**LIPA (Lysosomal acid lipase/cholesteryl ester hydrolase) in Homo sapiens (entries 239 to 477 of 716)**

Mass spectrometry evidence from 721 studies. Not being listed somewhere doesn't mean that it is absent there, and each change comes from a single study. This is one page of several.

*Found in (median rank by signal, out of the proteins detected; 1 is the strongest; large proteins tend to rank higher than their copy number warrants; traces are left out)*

- coronary artery smooth muscle cells [#2200 of 3800 (1 study)]
- aortic endothelial cells [#2800 of 6100 (2 studies, 2100 to 3500)]
- occipital artery [#2300 of 4200 (1 study)]
- Flp-In 293 cells [#3100 of 7700 (1 study)]
- SK-BR-3 cells [#2700 of 5600 (1 study)]
- RCC4 cells [#2800 of 6300 (1 study)]
- cultured breast cell line [#3000 of 6900 (1 study)]
- bladder cancer cell lines [#2500 of 4900 (1 study)]
- HEK293 cells [#3000 of 7100 (28 studies, middle half 2200 to 3600)]
- gingival fibroblasts (Homo sapiens with Human alphaherpesvirus 1) [#2600 of 5200 (1 study)]
- AGS cells [#2600 of 5300 (3 studies, 2200 to 4500)]
- SK-N-BE(2)-C cells [#2500 of 4700 (1 study)]
- conventional CD4+ T cells [#2000 of 3000 (1 study)]
- T47D cells [#2800 of 5900 (3 studies, 2000 to 3000)]
- intermediate monocytes [#2300 of 4100 (1 study)]
- BE(2)-C cells [#3100 of 7400 (1 study)]
- dental pulp stem cells [#2400 of 4400 (1 study)]
- foreskin fibroblasts [#2600 of 5100 (2 studies, 1300 to 4000)]
- HFF-1 cells (Homo sapiens with Monkeypox virus) [#2000 of 3000 (1 study)]
- U251 cells [#3000 of 6600 (2 studies, 2100 to 3900)]
- hepatocytes [#2600 of 5100 (3 studies, 2200 to 2800)]
- MEG-01 cells [#3100 of 7300 (2 studies, 2200 to 4100)]
- HD-MB03 cells [#2400 of 4300 (2 studies, 2000 to 2900)]
- A375 cells [#2900 of 6200 (4 studies, 2100 to 4300)]
- naive T cells [#2700 of 5400 (1 study)]
- temporal artery [#2400 of 4200 (1 study)]
- THP-1 cells (Homo sapiens with Mycobacterium marinum) [#2100 of 3100 (1 study)]
- colon [#2600 of 4800 (3 studies, 2500 to 4200)]
- EGI-1 cells [#2900 of 5800 (1 study)]
- SW480 cells [#3400 of 8200 (4 studies, 3200 to 5100)]
- cytotrophoblast progenitor cells [#2000 of 2900 (1 study)]
- Huh7 cells (Homo sapiens with MERS coronavirus) [#3100 of 6900 (1 study)]
- stem cell-derived islets [#2600 of 4700 (1 study)]
- MRC-5 cells [#2900 of 5900 (1 study)]
- HBEC3-KT cells [#2600 of 4600 (1 study)]
- glioma stem cells [#3500 of 8500 (2 studies, 3300 to 3700)]
- DLD-1 cells [#3600 of 8900 (3 studies, 3100 to 4300)]
- bile duct [#2600 of 4600 (1 study)]
- femoral artery [#2300 of 3600 (1 study)]
- KM12L4a cells [#2800 of 5600 (1 study)]
- SW620 cells [#3100 of 6800 (3 studies, 3000 to 3100)]
- Huh7 cells [#3200 of 7400 (9 studies, middle half 2300 to 4600)]
- NCI-H292 cells [#2900 of 6000 (1 study)]
- OE33 cells [#2600 of 4600 (2 studies, 2000 to 3200)]
- urothelial cells (Homo sapiens with BK polyomavirus) [#3300 of 7500 (1 study)]
- hTERT RPE-1 cells [#2800 of 5500 (2 studies, 2000 to 3600)]
- PEO1 cells [#3000 of 6300 (1 study)]
- HEK293T cells [#3200 of 7000 (17 studies, middle half 2600 to 3900)]
- bone marrow mesenchymal stem cells [#3200 of 7100 (1 study)]
- KM12C cells [#3200 of 6800 (1 study)]
- urothelial cells [#3300 of 7500 (1 study)]
- MCF10A cells [#3300 of 7200 (5 studies, 1100 to 4300)]
- HEK293A cells [#2600 of 4400 (1 study)]
- intestinal epithelial cell monolayers [#2900 of 5500 (1 study)]
- synovial fibroblasts [#3000 of 6000 (1 study)]
- Caco-2 cells (Homo sapiens with Severe acute respiratory syndrome coronavirus 2) [#3100 of 6300 (2 studies, 2600 to 3500)]
- Caco-2 cells [#2800 of 5200 (3 studies, 1200 to 3500)]
- hESC-derived organoids [#3300 of 7200 (1 study)]
- CD34+ bone marrow cells [#2500 of 4100 (1 study)]
- primary hepatocytes [#2900 of 5400 (2 studies, 2700 to 3000)]
- Ewing sarcoma cells [#3300 of 7300 (1 study)]
- NB1 cells [#3600 of 8300 (2 studies, 3400 to 3800)]
- neural stem cells [#3600 of 8400 (2 studies, 1600 to 5600)]
- SW1990 cells [#3300 of 7000 (1 study)]
- cancer-associated fibroblasts [#3200 of 6700 (2 studies, 2300 to 4100)]
- enteroids [#3100 of 6300 (1 study)]
- induced regulatory T cells [#2300 of 3500 (1 study)]
- Panc 10.05 cells [#2900 of 5500 (1 study)]
- OVSAHO cells [#2800 of 5000 (1 study)]
- kidney tubular epithelial cells [#3800 of 9200 (1 study)]
- ALL-SIL cells [#2300 of 3300 (1 study)]
- lung endothelial cells [#3700 of 8500 (1 study)]
- MRC-5 cells (Homo sapiens with Simian adenovirus Y25 with Severe acute respiratory syndrome coronavirus 2) [#3100 of 5900 (1 study)]
- embryonic stem cells [#3400 of 7200 (5 studies, 1600 to 4400)]
- platelets [#2400 of 3500 (3 studies, 1700 to 2500)]
- HCT-15 cells [#3000 of 5900 (2 studies, 2700 to 3400)]
- 22Rv1 cells [#2900 of 5200 (3 studies, 2500 to 3500)]
- low-grade serous ovarian carcinoma cell lines [#2900 of 5500 (1 study)]
- frontal cortex [#3000 of 5500 (2 studies, 2100 to 3800)]
- SK-MEL-28 cells [#4100 of 11000 (1 study)]
- OCI-AML2 cells [#2700 of 4400 (1 study)]
- PeTa cells [#2400 of 3700 (1 study)]
- exocrine pancreas [#3100 of 5800 (2 studies, 2000 to 4100)]
- cancer cell lines [#3400 of 6900 (2 studies, 2800 to 3900)]
- thoracic aorta [#3300 of 6800 (1 study)]
- T cells [#2900 of 5300 (2 studies, 2700 to 3100)]
- BT-474 cells [#3200 of 6100 (3 studies, 2200 to 4100)]
- peripheral blood leukocytes [#2600 of 4100 (1 study)]
- sperm [#3400 of 6800 (2 studies, 3200 to 3500)]
- IGROV1 cells [#2900 of 5200 (1 study)]
- iPSC-derived neuronal cells [#3600 of 7600 (1 study)]
- MDA-MB-231 cells [#3100 of 5600 (16 studies, middle half 2000 to 3600)]
- ovarian tumor [#3500 of 7300 (3 studies, 3000 to 4900)]
- NCI-H660 cells [#4000 of 9500 (1 study)]
- HFF-1 cells (Homo sapiens with Human betaherpesvirus 5) [#2900 of 5100 (1 study)]
- MCF-7 cells [#3500 of 7200 (9 studies, middle half 3000 to 4200)]
- T-REx-293 cells [#3500 of 7100 (2 studies)]
- TEX cells [#3400 of 6800 (1 study)]
- SH-SY5Y cells [#3800 of 8400 (7 studies, 1400 to 5600)]
- monocyte-derived mature dendritic cells (Homo sapiens with Human alphaherpesvirus 2) [#2600 of 3900 (1 study)]
- ME-1 cells [#3200 of 5800 (1 study)]
- SIG-M5 cells [#3200 of 5800 (1 study)]
- SUM159PT cells [#3400 of 6400 (2 studies, 1800 to 4900)]
- HT-29 cells [#4000 of 9100 (3 studies, 3600 to 5000)]
- NCI-H1975 cells [#3800 of 7900 (1 study)]
- HaCaT cells [#3900 of 8400 (3 studies, 2000 to 4000)]
- GP2d cells [#3300 of 6200 (1 study)]
- rectal cancer [#2700 of 4000 (1 study)]
- HMy2.C1R cells [#3700 of 7700 (1 study)]
- fibroblasts (Homo sapiens with Human betaherpesvirus 5) [#3500 of 6900 (1 study)]
- SW1463 cells [#4000 of 8600 (1 study)]
- HEK293 Flp-In cells [#3900 of 8400 (1 study)]
- HPAC cells [#3400 of 6100 (1 study)]
- cortical organoids [#3000 of 4800 (1 study)]
- HT-1080 cells [#3500 of 6600 (4 studies, 2300 to 4400)]
- KG-1 cells [#3400 of 6000 (1 study)]
- embryoid bodies [#4200 of 9500 (1 study)]
- LS1034 cells [#3900 of 7900 (1 study)]
- HPNE cells [#3100 of 4900 (1 study)]
- HFFF2 cells (Homo sapiens with Human betaherpesvirus 5) [#3600 of 6800 (1 study)]
- LM2 cells [#3700 of 7100 (1 study)]
- pancreatic tumor [#4000 of 8200 (2 studies, 3600 to 4400)]
- iPSC-derived neural cells [#4000 of 8300 (1 study)]
- Burkitt lymphoma tumor [#3100 of 4900 (1 study)]
- iPSC-derived cortical neurons [#3000 of 4600 (1 study)]
- BT-549 cells [#3700 of 7000 (1 study)]
- hippocampus [#2800 of 4100 (1 study)]
- A-498 cells [#3800 of 7400 (1 study)]
- pleura [#3300 of 5500 (1 study)]
- placenta barrier model [#3700 of 7000 (1 study)]
- urinary bladder [#3000 of 4600 (1 study)]
- prostate cancer organoids [#3800 of 7100 (1 study)]
- CD4+ T cells [#4000 of 7700 (2 studies, 3300 to 4600)]
- brain endothelial cells [#4200 of 8500 (1 study)]
- H1299 cells [#3900 of 7500 (2 studies, 3400 to 4500)]
- bone marrow plasma cells [#3500 of 5900 (1 study)]
- A549 cells [#3700 of 6500 (13 studies, middle half 2700 to 4200)]
- colorectal cancer organoids [#3600 of 6400 (1 study)]
- Jurkat cells [#3900 of 7100 (8 studies, middle half 3500 to 4400)]
- pancreatic stroma [#3300 of 5300 (1 study)]
- stem cell-derived cerebral organoids [#3400 of 5600 (1 study)]
- MM.1S cells [#3800 of 7000 (3 studies, 3700 to 3900)]
- OCI-AML3 cells [#3600 of 6000 (1 study)]
- U-937 cells [#3700 of 6400 (3 studies, 3600 to 3700)]
- RS4;11 cells [#3500 of 5800 (1 study)]
- breast tumor [#3800 of 6700 (1 study)]
- tonsil [#3300 of 5000 (1 study)]
- OCI-AML5 cells [#3600 of 5900 (1 study)]
- peripheral blood mononuclear cells [#3600 of 6100 (2 studies, 3200 to 4100)]
- renal proximal tubular epithelial cells [#4100 of 7500 (1 study)]
- HAP1 cells [#4000 of 7100 (8 studies, middle half 3400 to 4700)]
- OVCAR-3 cells [#4400 of 8700 (2 studies, 4000 to 4800)]
- high-grade glioma [#3200 of 4600 (1 study)]
- SNU-C5 cells (Homo sapiens with Escherichia coli) [#4500 of 9100 (1 study)]
- PL-21 cells [#3600 of 5700 (1 study)]
- U2OS cells [#4100 of 7400 (9 studies, middle half 4100 to 5000)]
- renal proximal tubular epithelial cells (Homo sapiens with BK polyomavirus) [#4100 of 7500 (1 study)]
- pancreatic islets [#4000 of 6900 (1 study)]
- skin organoid epidermis [#4000 of 7100 (1 study)]
- A375R cells [#3600 of 5600 (1 study)]
- osteoblasts [#4000 of 7100 (1 study)]
- KG-1a cells [#3700 of 6000 (1 study)]
- A549-ACE2 cells [#3500 of 5100 (1 study)]
- LS180 cells [#5000 of 11000 (1 study)]
- SNU-C5 cells [#4300 of 8000 (1 study)]
- SK-N-BE(2) cells [#4200 of 7600 (1 study)]
- HPAF-II cells [#3400 of 4900 (1 study)]
- breast [#3900 of 6600 (2 studies, 3100 to 4800)]
- PSN1 cells [#4600 of 8900 (1 study)]
- EBC-1 cells [#4100 of 7100 (1 study)]
- left ventricle [#4000 of 6700 (2 studies, 3700 to 4300)]
- exocrine pancreas parenchyma [#3800 of 5900 (1 study)]
- cervical squamous cell carcinoma cells [#4000 of 6300 (1 study)]
- A549-ACE2 cells (Homo sapiens with Severe acute respiratory syndrome coronavirus 2) [#3700 of 5400 (2 studies, 3600 to 3800)]
- osteosarcoma cells [#4300 of 7100 (1 study)]
- skin tumor [#4100 of 6500 (1 study)]
- MM6 cells [#3900 of 5900 (1 study)]
- Mono-Mac-6 cells [#3900 of 6000 (1 study)]
- RKO cells [#4400 of 7300 (1 study)]
- A549-hACE2 cells [#4200 of 6700 (1 study)]
- H441 cells [#4500 of 7700 (2 studies, 3800 to 5200)]
- adrenal gland [#4100 of 6300 (3 studies, 1400 to 4300)]
- ARPE-19 cells [#4700 of 8300 (1 study)]
- iPSC-derived retinal pigment epithelium [#4500 of 7600 (1 study)]
- HCT116 cells [#4300 of 7000 (10 studies, middle half 3600 to 4800)]
- NCI-H2030 cells [#4100 of 6200 (1 study)]
- prostate cancer cells [#4800 of 8400 (2 studies, 4100 to 5500)]
- iPSC-derived myoblasts [#4000 of 5700 (1 study)]
- A549-hACE2 cells (Homo sapiens with Severe acute respiratory syndrome coronavirus 2) [#4300 of 6700 (1 study)]
- jejunal enteroids [#4300 of 6700 (1 study)]
- HCCLM3 cells [#4000 of 5800 (1 study)]
- ML-2 cells [#4000 of 5800 (1 study)]
- EOL-1 cells [#4100 of 5900 (1 study)]
- SET-2 cells [#4100 of 5900 (1 study)]
- MDA-MB-468 cells [#4400 of 6700 (3 studies, 2000 to 4800)]
- patient-derived tumoroids [#4400 of 6600 (1 study)]
- synovial membrane [#4500 of 7000 (1 study)]
- SK-MEL-147 cells [#4800 of 8000 (1 study)]
- medulloblastoma tumor [#4900 of 8300 (1 study)]
- A549 cells (Homo sapiens with Simian adenovirus Y25 with Severe acute respiratory syndrome coronavirus 2) [#4300 of 6400 (1 study)]
- DU145 cells [#4300 of 6200 (2 studies, 4100 to 4400)]
- SK-MEL-2 cells [#4400 of 6600 (1 study)]
- NCI-H929 cells [#5100 of 8500 (1 study)]
- U1 cells (Homo sapiens with Human immunodeficiency virus 1) [#4400 of 6400 (1 study)]
- LPS141 cells [#4500 of 6600 (1 study)]
- 1321N1 cells [#5700 of 11000 (1 study)]
- giant cell tumor of bone cells [#4700 of 7000 (1 study)]
- medulloblastoma [#4900 of 7700 (2 studies, 4800 to 5000)]
- cultured cancer cells [#5200 of 8300 (1 study)]
- RC-K8 cells [#5400 of 7800 (1 study)]
- D283 Med cells [#5900 of 9600 (1 study)]
- HMC3 cells [#5500 of 8200 (1 study)]
- NALM-6 cells [#5500 of 8100 (1 study)]

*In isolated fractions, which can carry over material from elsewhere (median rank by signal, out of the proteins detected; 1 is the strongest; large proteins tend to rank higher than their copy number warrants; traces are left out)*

- A549 cells, late endosomes (Homo sapiens with Influenza A virus) [#200 of 7200 (1 study)]
- HEK293T cells, lysosomes [#170 of 2700 (1 study)]
- MIA PaCa-2 cells, culture medium [#240 of 2500 (3 studies, 170 to 310)]
- NGP cells, plasma membrane [#430 of 5500 (1 study)]
- IMR-90 cells, lysosomes [#220 of 1300 (1 study)]
- MIA PaCa-2 cells, soluble fraction [#270 of 2000 (1 study)]
- PANC-1 cells, culture medium [#220 of 1200 (1 study)]
- HaCaT cells, culture medium [#210 of 1100 (1 study)]
- nasal epithelial cells, mucus [#440 of 4000 (1 study)]
- A549 cells, early endosomes (Homo sapiens with Influenza A virus) [#610 of 7400 (1 study)]
- HEK293 cells, culture medium [#260 of 1300 (1 study)]
- bronchial epithelial cells, mucus [#470 of 4000 (1 study)]
- A431 cells, culture medium [#280 of 1100 (1 study)]
- pancreatic cancer cell lines, culture medium [#460 of 2900 (2 studies, 180 to 740)]
- KM12L4a cells, culture medium [#460 of 2700 (1 study)]
- pancreatic stellate cells, culture medium [#300 of 1100 (1 study)]
- Caco-2 cells, culture medium [#400 of 2100 (2 studies, 240 to 560)]
- urine, extracellular vesicles [#450 of 2200 (2 studies, 180 to 720)]
- amniotic fluid, extracellular vesicles [#640 of 4100 (2 studies, 610 to 680)]
- HEK293F cells, microsomes [#610 of 3500 (1 study)]
- HBEC34-KT cells, culture medium [#740 of 5000 (1 study)]
- MDA-MB-231 cells, culture medium [#550 of 2700 (1 study)]
- colorectal cancer organoids, culture medium [#650 of 3700 (1 study)]
- IMR-90 cells, soluble fraction [#910 of 7100 (1 study)]
- pancreatic cancer stem cells, culture medium [#410 of 1400 (1 study)]
- SK-N-BE(2)-C cells, plasma membrane [#800 of 4900 (1 study)]